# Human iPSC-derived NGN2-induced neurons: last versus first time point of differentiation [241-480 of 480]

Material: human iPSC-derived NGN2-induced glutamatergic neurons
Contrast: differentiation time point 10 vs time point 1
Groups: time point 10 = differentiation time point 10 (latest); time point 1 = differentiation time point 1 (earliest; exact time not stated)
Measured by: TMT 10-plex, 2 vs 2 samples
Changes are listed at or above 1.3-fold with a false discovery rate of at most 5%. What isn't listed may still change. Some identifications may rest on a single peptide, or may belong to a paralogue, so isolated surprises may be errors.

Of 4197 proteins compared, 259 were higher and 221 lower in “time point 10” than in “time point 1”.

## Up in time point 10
Calpastatin (CAST): 4-fold, 2/2 agree; ADP-ribosylation factor-like protein 2-binding protein (ARL2BP): 4-fold, 2/2 agree; SH3 domain-binding glutamic acid-rich-like protein 3 (SH3BGRL3): 3.9-fold, 2/2 agree; Plasma membrane calcium-transporting ATPase 1 (ATP2B1): 3.9-fold, 2/2 agree; DnaJ homolog subfamily B member 4 (DNAJB4): 3.9-fold, 2/2 agree; DnaJ homolog subfamily C member 5 (DNAJC5): 3.9-fold, 2/2 agree; Cofilin-2 (CFL2): 3.9-fold, 2/2 agree; Ribokinase (RBKS): 3.9-fold, 2/2 agree; Protein Hook homolog 3 (HOOK3): 3.9-fold, 2/2 agree; Lymphokine-activated killer T-cell-originated protein kinase (PBK): 3.9-fold, 2/2 agree; Versican core protein (VCAN): 3.8-fold, 2/2 agree; Glycerol-3-phosphate dehydrogenase, mitochondrial (GPD2): 3.8-fold, 2/2 agree; E3 ubiquitin-protein ligase TRIM36 (TRIM36): 3.8-fold, 2/2 agree; Fibronectin (FN1): 3.7-fold, 2/2 agree; Neuroblast differentiation-associated protein AHNAK (AHNAK): 3.7-fold, 2/2 agree; RAC-alpha serine/threonine-protein kinase (AKT1): 3.7-fold, 2/2 agree; Vimentin (VIM): 3.7-fold, 2/2 agree; Rab GDP dissociation inhibitor alpha (GDI1): 3.7-fold, 2/2 agree.
Tetraspanin-3 (TSPAN3): 3.7-fold, 2/2 agree; Septin-6 (SEPTIN6): 3.7-fold, 2/2 agree; Medium-chain specific acyl-CoA dehydrogenase, mitochondrial (ACADM): 3.6-fold, 2/2 agree; Stathmin (STMN1): 3.6-fold, 2/2 agree; Deoxyguanosine kinase, mitochondrial (DGUOK): 3.6-fold, 2/2 agree; Agrin (AGRN): 3.6-fold, 2/2 agree; KH domain-containing, RNA-binding, signal transduction-associated protein 3 (KHDRBS3): 3.6-fold, 2/2 agree; Phosphatidylinositide phosphatase SAC2 (INPP5F): 3.6-fold, 2/2 agree; Aflatoxin B1 aldehyde reductase member 2 (AKR7A2): 3.5-fold, 2/2 agree; Coactosin-like protein (COTL1): 3.5-fold, 2/2 agree; V-type proton ATPase subunit F (ATP6V1F): 3.5-fold, 2/2 agree; Basement membrane-specific heparan sulfate proteoglycan core protein (HSPG2): 3.5-fold, 2/2 agree; Glutamine synthetase (GLUL): 3.5-fold, 2/2 agree; Collagen alpha-2(I) chain (COL1A2): 3.5-fold, 2/2 agree; Transcription elongation factor SPT4 (SUPT4H1): 3.4-fold, 2/2 agree; Probable serine carboxypeptidase CPVL (CPVL): 3.4-fold, 2/2 agree; Glutamate dehydrogenase 1, mitochondrial (GLUD1): 3.4-fold, 2/2 agree; EGF-like repeat and discoidin I-like domain-containing protein 3 (EDIL3): 3.4-fold, 2/2 agree.
cAMP-dependent protein kinase type II-alpha regulatory subunit (PRKAR2A): 3.4-fold, 2/2 agree; Beta-hexosaminidase subunit alpha (HEXA): 3.3-fold, 2/2 agree; Geranylgeranyl pyrophosphate synthase (GGPS1): 3.3-fold, 2/2 agree; N-acetyl-D-glucosamine kinase (NAGK): 3.2-fold, 2/2 agree; Neuromodulin (GAP43): 3.2-fold, 2/2 agree; Inositol monophosphatase 1 (IMPA1): 3.2-fold, 2/2 agree; Tubulin alpha-4A chain (TUBA4A): 3.2-fold, 2/2 agree; Core histone macro-H2A.2 (MACROH2A2): 3.2-fold, 2/2 agree; Chronophin (PDXP): 3.2-fold, 2/2 agree; Kallikrein-11 (KLK11): 3.2-fold, 2/2 agree; Syntenin-1 (SDCBP): 3.2-fold, 2/2 agree; Annexin A2 (ANXA2): 3.1-fold, 2/2 agree; Regulation of nuclear pre-mRNA domain-containing protein 1B (RPRD1B): 3.1-fold, 2/2 agree; Copper transport protein ATOX1 (ATOX1): 3.1-fold, 2/2 agree; Adenosine kinase (ADK): 3.1-fold, 2/2 agree; Filamin-C (FLNC): 3.1-fold, 2/2 agree; Vesicle-fusing ATPase (NSF): 3.1-fold, 2/2 agree; Annexin A6 (ANXA6): 3-fold, 2/2 agree.
Neuroplastin (NPTN): 3-fold, 2/2 agree; Beta-hexosaminidase subunit beta (HEXB): 3-fold, 2/2 agree; Palladin (PALLD): 3-fold, 2/2 agree; CD59 glycoprotein (CD59): 3-fold, 2/2 agree; Kinesin heavy chain isoform 5C (KIF5C): 2.9-fold, 2/2 agree; Ras-related protein Rab-8B (RAB8B): 2.9-fold, 2/2 agree; Nidogen-1 (NID1): 2.9-fold, 2/2 agree; UMP-CMP kinase (CMPK1): 2.9-fold, 2/2 agree; Dihydrolipoyllysine-residue succinyltransferase component of 2-oxoglutarate dehydrogenase complex, mitochondrial (DLST): 2.9-fold, 2/2 agree; ATP synthase F(0) complex subunit e, mitochondrial (ATP5ME): 2.9-fold, 2/2 agree; Kinetochore protein Nuf2 (NUF2): 2.9-fold, 2/2 agree; Shootin-1 (SHTN1): 2.9-fold, 2/2 agree; Core histone macro-H2A.1 (MACROH2A1): 2.8-fold, 2/2 agree; Putative hydrolase DDAH2 (DDAH2): 2.8-fold, 2/2 agree; Superoxide dismutase [Mn], mitochondrial (SOD2): 2.8-fold, 2/2 agree; Band 4.1-like protein 5 (EPB41L5): 2.8-fold, 2/2 agree; Protein lin-7 homolog A (LIN7A): 2.8-fold, 2/2 agree; Succinyl-CoA:3-ketoacid coenzyme A transferase 1, mitochondrial (OXCT1): 2.8-fold, 2/2 agree.
N-acetylneuraminate-9-phosphate synthase (NANS): 2.7-fold, 2/2 agree; Septin-11 (SEPTIN11): 2.7-fold, 2/2 agree; Dihydropteridine reductase (QDPR): 2.7-fold, 2/2 agree; Tubulin alpha-1A chain (TUBA1A): 2.7-fold, 2/2 agree; Thioredoxin-dependent peroxide reductase, mitochondrial (PRDX3): 2.7-fold, 2/2 agree; [F-actin]-monooxygenase MICAL1 (MICAL1): 2.7-fold, 2/2 agree; Mitochondrial carrier homolog 2 (MTCH2): 2.6-fold, 2/2 agree; ATP synthase F(1) complex subunit beta, mitochondrial (ATP5F1B): 2.6-fold, 2/2 agree; Kinesin light chain 1 (KLC1): 2.6-fold, 2/2 agree; Nestin (NES): 2.6-fold, 2/2 agree; Peptidyl-prolyl cis-trans isomerase NIMA-interacting 1 (PIN1): 2.6-fold, 2/2 agree; Delta-1-pyrroline-5-carboxylate dehydrogenase, mitochondrial (ALDH4A1): 2.6-fold, 2/2 agree; Kinectin (KTN1): 2.6-fold, 2/2 agree; Tubulin beta-4B chain (TUBB4B): 2.6-fold, 2/2 agree; Thiosulfate sulfurtransferase (TST): 2.6-fold, 2/2 agree; Epoxide hydrolase 1 (EPHX1): 2.6-fold, 2/2 agree; Procollagen galactosyltransferase 1 (COLGALT1): 2.6-fold, 2/2 agree; Gamma-aminobutyric acid receptor-associated protein-like 2 (GABARAPL2): 2.6-fold, 2/2 agree.
Dynactin subunit 2 (DCTN2): 2.6-fold, 2/2 agree; Bleomycin hydrolase (BLMH): 2.6-fold, 2/2 agree; Glycogenin-1 (GYG1): 2.5-fold, 2/2 agree; Progranulin (GRN): 2.5-fold, 2/2 agree; PALM2-AKAP2 fusion protein (PALM2AKAP2): 2.5-fold, 2/2 agree; Jupiter microtubule associated homolog 1 (JPT1): 2.5-fold, 2/2 agree; Aldo-keto reductase family 1 member B1 (AKR1B1): 2.5-fold, 2/2 agree; Aconitate hydratase, mitochondrial (ACO2): 2.5-fold, 2/2 agree; Alpha-centractin (ACTR1A): 2.5-fold, 2/2 agree; Peptidyl-prolyl cis-trans isomerase FKBP1A (FKBP1A): 2.4-fold, 2/2 agree; LIM domain and actin-binding protein 1 (LIMA1): 2.4-fold, 2/2 agree; Phosphatidylinositol transfer protein alpha isoform (PITPNA): 2.4-fold, 2/2 agree; Centrosomal protein of 170 kDa (CEP170): 2.4-fold, 2/2 agree; V-type proton ATPase subunit B, brain isoform (ATP6V1B2): 2.4-fold, 2/2 agree; Activated RNA polymerase II transcriptional coactivator p15 (SUB1): 2.3-fold, 2/2 agree; V-type proton ATPase subunit H (ATP6V1H): 2.3-fold, 2/2 agree; Endoplasmic reticulum resident protein 44 (ERP44): 2.3-fold, 2/2 agree; Cytoskeleton-associated protein 2 (CKAP2): 2.3-fold, 2/2 agree.
Thymosin beta-4 (TMSB4X): 2.3-fold, 2/2 agree; Hepatocyte growth factor-regulated tyrosine kinase substrate (HGS): 2.3-fold, 2/2 agree; Protein 4.1 (EPB41): 2.3-fold, 2/2 agree; Electron transfer flavoprotein subunit alpha, mitochondrial (ETFA): 2.3-fold, 2/2 agree; Neurosecretory protein VGF (VGF): 2.3-fold, 2/2 agree; Sideroflexin-1 (SFXN1): 2.2-fold, 2/2 agree; UDP-glucose:glycoprotein glucosyltransferase 1 (UGGT1): 2.2-fold, 2/2 agree; Myotrophin (MTPN): 2.2-fold, 2/2 agree; EF-hand domain-containing protein D2 (EFHD2): 2.2-fold, 2/2 agree; Four and a half LIM domains protein 1 (FHL1): 2.2-fold, 2/2 agree; Dihydropyrimidinase-related protein 2 (DPYSL2): 2.2-fold, 2/2 agree; RNA-binding protein RO60 (RO60): 2.2-fold, 2/2 agree; 14-3-3 protein gamma (YWHAG): 2.2-fold, 2/2 agree; Structural maintenance of chromosomes flexible hinge domain-containing protein 1 (SMCHD1): 2.2-fold, 2/2 agree; Superoxide dismutase [Cu-Zn] (SOD1): 2.2-fold, 2/2 agree; Glutathione synthetase (GSS): 2.1-fold, 2/2 agree; Very long-chain specific acyl-CoA dehydrogenase, mitochondrial (ACADVL): 2.1-fold, 2/2 agree; Transgelin-2 (TAGLN2): 2.1-fold, 2/2 agree.
Phosphoserine phosphatase (PSPH): 2.1-fold, 2/2 agree; Prolow-density lipoprotein receptor-related protein 1 (LRP1): 2-fold, 2/2 agree; ATP-dependent DNA helicase Q1 (RECQL): 2-fold, 2/2 agree; Succinate--CoA ligase [ADP-forming] subunit beta, mitochondrial (SUCLA2): 2-fold, 2/2 agree; Septin-7 (SEPTIN7): 2-fold, 2/2 agree; Annexin A5 (ANXA5): 1.9-fold, 2/2 agree; Peroxiredoxin-1 (PRDX1): 1.9-fold, 2/2 agree; Endoplasmin (HSP90B1): 1.9-fold, 2/2 agree; Enoyl-CoA hydratase, mitochondrial (ECHS1): 1.9-fold, 2/2 agree; Tubulin alpha-1C chain (TUBA1C): 1.9-fold, 2/2 agree; Ribonucleoside-diphosphate reductase large subunit (RRM1): 1.9-fold, 2/2 agree; MICOS complex subunit MIC19 (CHCHD3): 1.9-fold, 2/2 agree; Peroxiredoxin-2 (PRDX2): 1.9-fold, 2/2 agree.

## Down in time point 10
Thyroid receptor-interacting protein 6 (TRIP6): 2.8-fold, 2/2 agree; mRNA turnover protein 4 homolog (MRTO4): 2.8-fold, 2/2 agree; Neurolysin, mitochondrial (NLN): 2.8-fold, 2/2 agree; Tight junction protein 2 (TJP2): 2.7-fold, 2/2 agree; Ribosome biogenesis regulatory protein homolog (RRS1): 2.7-fold, 2/2 agree; Nascent polypeptide-associated complex subunit alpha, muscle-specific form (NACA): 2.7-fold, 2/2 agree; Large ribosomal subunit protein uL1 (RPL10A): 2.7-fold, 2/2 agree; Interleukin enhancer-binding factor 2 (ILF2): 2.7-fold, 2/2 agree; SERPINE1 mRNA-binding protein 1 (SERBP1): 2.7-fold, 2/2 agree; DNA (cytosine-5)-methyltransferase 3A (DNMT3A): 2.7-fold, 2/2 agree; Ribosomal RNA processing protein 1 homolog A (RRP1): 2.7-fold, 2/2 agree; Metastasis-associated protein MTA3 (MTA3): 2.7-fold, 2/2 agree; Protein lin-28 homolog A (LIN28A): 2.7-fold, 2/2 agree; Large ribosomal subunit protein uL11 (RPL12): 2.6-fold, 2/2 agree; Nucleus accumbens-associated protein 1 (NACC1): 2.6-fold, 2/2 agree.
Protein SDA1 homolog (SDAD1): 2.6-fold, 2/2 agree; Proteasome activator complex subunit 1 (PSME1): 2.6-fold, 2/2 agree; Small ribosomal subunit protein uS10 (RPS20): 2.6-fold, 2/2 agree; Large ribosomal subunit protein uL10 (RPLP0): 2.6-fold, 2/2 agree; ATP-dependent RNA helicase DDX18 (DDX18): 2.6-fold, 2/2 agree; Eukaryotic translation initiation factor 1A, Y-chromosomal (EIF1AY): 2.6-fold, 2/2 agree; Probable ATP-dependent RNA helicase DDX5 (DDX5): 2.6-fold, 2/2 agree; La-related protein 1 (LARP1): 2.6-fold, 2/2 agree; Spartin (SPART): 2.5-fold, 2/2 agree; Eukaryotic translation initiation factor 3 subunit M (EIF3M): 2.5-fold, 2/2 agree; Ubiquitin-associated protein 2 (UBAP2): 2.5-fold, 2/2 agree; High mobility group protein HMG-I/HMG-Y (HMGA1): 2.5-fold, 2/2 agree; NACHT, LRR and PYD domains-containing protein 2 (NLRP2): 2.5-fold, 2/2 agree; Large ribosomal subunit protein uL23 (RPL23A): 2.5-fold, 2/2 agree; Eukaryotic translation initiation factor 4 gamma 1 (EIF4G1): 2.5-fold, 2/2 agree.
Myeloid-derived growth factor (MYDGF): 2.5-fold, 2/2 agree; Protein DEK (DEK): 2.5-fold, 2/2 agree; Polymerase delta-interacting protein 3 (POLDIP3): 2.5-fold, 2/2 agree; Pseudouridylate synthase 7 homolog (PUS7): 2.5-fold, 2/2 agree; DnaJ homolog subfamily C member 7 (DNAJC7): 2.5-fold, 2/2 agree; Charged multivesicular body protein 2b (CHMP2B): 2.5-fold, 2/2 agree; Eukaryotic peptide chain release factor subunit 1 (ETF1): 2.4-fold, 2/2 agree; U3 small nucleolar RNA-associated protein 15 homolog (UTP15): 2.4-fold, 2/2 agree; RNA-binding protein 28 (RBM28): 2.4-fold, 2/2 agree; UTP--glucose-1-phosphate uridylyltransferase (UGP2): 2.4-fold, 2/2 agree; Filamin-A (FLNA): 2.4-fold, 2/2 agree; GTP-binding protein 4 (GTPBP4): 2.4-fold, 2/2 agree; Eukaryotic initiation factor 4A-I (EIF4A1): 2.4-fold, 2/2 agree; Small ribosomal subunit protein eS8 (RPS8): 2.4-fold, 2/2 agree; Eukaryotic translation initiation factor 3 subunit D (EIF3D): 2.4-fold, 2/2 agree.
U3 small nucleolar RNA-associated protein 4 homolog (UTP4): 2.4-fold, 2/2 agree; Eukaryotic translation initiation factor 3 subunit G (EIF3G): 2.4-fold, 2/2 agree; Polyadenylate-binding protein 1 (PABPC1): 2.4-fold, 2/2 agree; U3 small nucleolar RNA-associated protein 14 homolog A (UTP14A): 2.3-fold, 2/2 agree; RRP12-like protein (RRP12): 2.3-fold, 2/2 agree; Threonine--tRNA ligase 1, cytoplasmic (TARS1): 2.3-fold, 2/2 agree; Clustered mitochondria protein homolog (CLUH): 2.3-fold, 2/2 agree; Large ribosomal subunit protein uL30 (RPL7): 2.3-fold, 2/2 agree; Adenine phosphoribosyltransferase (APRT): 2.3-fold, 2/2 agree; Zinc finger CCCH domain-containing protein 15 (ZC3H15): 2.3-fold, 2/2 agree; Probable ATP-dependent RNA helicase DDX17 (DDX17): 2.3-fold, 2/2 agree; RNA cytidine acetyltransferase (NAT10): 2.3-fold, 2/2 agree; Small ribosomal subunit protein eS17 (RPS17): 2.3-fold, 2/2 agree; Proteasome adapter and scaffold protein ECM29 (ECPAS): 2.3-fold, 2/2 agree; Caprin-1 (CAPRIN1): 2.3-fold, 2/2 agree.
Small ribosomal subunit protein uS13 (RPS18): 2.3-fold, 2/2 agree; Ras GTPase-activating protein-binding protein 1 (G3BP1): 2.2-fold, 2/2 agree; Eukaryotic translation initiation factor 4B (EIF4B): 2.2-fold, 2/2 agree; Large ribosomal subunit protein eL42 (RPL36A): 2.2-fold, 2/2 agree; Small ribosomal subunit protein uS7 (RPS5): 2.2-fold, 2/2 agree; Eukaryotic translation initiation factor 3 subunit L (EIF3L): 2.2-fold, 2/2 agree; Large ribosomal subunit protein eL20 (RPL18A): 2.2-fold, 2/2 agree; Isocitrate dehydrogenase [NADP] cytoplasmic (IDH1): 2.2-fold, 2/2 agree; Proteasome activator complex subunit 3 (PSME3): 2.2-fold, 2/2 agree; Exportin-1 (XPO1): 2.2-fold, 2/2 agree; Eukaryotic translation initiation factor 3 subunit A (EIF3A): 2.2-fold, 2/2 agree; Valine--tRNA ligase (VARS1): 2.2-fold, 2/2 agree; Cysteine and histidine-rich domain-containing protein 1 (CHORDC1): 2.2-fold, 2/2 agree; Brefeldin A-inhibited guanine nucleotide-exchange protein 1 (ARFGEF1): 2.2-fold, 2/2 agree; ATP-dependent RNA helicase DDX3X (DDX3X): 2.2-fold, 2/2 agree.
Protein enabled homolog (ENAH): 2.2-fold, 2/2 agree; Large ribosomal subunit protein eL18 (RPL18): 2.1-fold, 2/2 agree; L-lactate dehydrogenase A chain (LDHA): 2.1-fold, 2/2 agree; Staphylococcal nuclease domain-containing protein 1 (SND1): 2.1-fold, 2/2 agree; ATP-dependent RNA helicase DHX15 (DHX15): 2.1-fold, 2/2 agree; Peroxisomal multifunctional enzyme type 2 (HSD17B4): 2.1-fold, 2/2 agree; Large ribosomal subunit protein eL29 (RPL29): 2.1-fold, 2/2 agree; Glutamine--fructose-6-phosphate aminotransferase [isomerizing] 1 (GFPT1): 2.1-fold, 2/2 agree; Small ribosomal subunit protein uS5 (RPS2): 2.1-fold, 2/2 agree; Heterogeneous nuclear ribonucleoprotein A1 (HNRNPA1): 2.1-fold, 2/2 agree; Large ribosomal subunit protein uL14 (RPL23): 2.1-fold, 2/2 agree; PC4 and SFRS1-interacting protein (PSIP1): 2.1-fold, 2/2 agree; N-alpha-acetyltransferase 15, NatA auxiliary subunit (NAA15): 2.1-fold, 2/2 agree; Large ribosomal subunit protein uL6 (RPL9): 2-fold, 2/2 agree; Large ribosomal subunit protein eL14 (RPL14): 2-fold, 2/2 agree.
High mobility group protein B1 (HMGB1): 2-fold, 2/2 agree; ATP-binding cassette sub-family E member 1 (ABCE1): 2-fold, 2/2 agree; Eukaryotic translation initiation factor 3 subunit E (EIF3E): 2-fold, 2/2 agree; Large ribosomal subunit protein eL21 (RPL21): 2-fold, 2/2 agree; Small ribosomal subunit protein uS17 (RPS11): 2-fold, 2/2 agree; Multifunctional protein CAD (CAD): 1.9-fold, 2/2 agree; Protein RRP5 homolog (PDCD11): 1.9-fold, 2/2 agree; Calponin-2 (CNN2): 1.9-fold, 2/2 agree; Large ribosomal subunit protein uL24 (RPL26): 1.9-fold, 2/2 agree; ATP-dependent RNA helicase A (DHX9): 1.8-fold, 2/2 agree; Small ribosomal subunit protein eS1 (RPS3A): 1.8-fold, 2/2 agree.